**Secreted protein (CELE_W09D6.4), Caenorhabditis elegans [Q9XUJ5]**

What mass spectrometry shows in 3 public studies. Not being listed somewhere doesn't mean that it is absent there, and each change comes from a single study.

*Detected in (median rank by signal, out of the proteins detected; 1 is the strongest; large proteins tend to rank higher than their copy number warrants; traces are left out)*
• whole organism	no. 2100 of 4500 (1 study)
• whole body	no. 2300 of 4900 (2 studies, 2000 to 2600)

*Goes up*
• daf-2(e1370) vs wild type, both at day 15 of adulthood — whole adult C. elegans worms — 2-fold (n=4)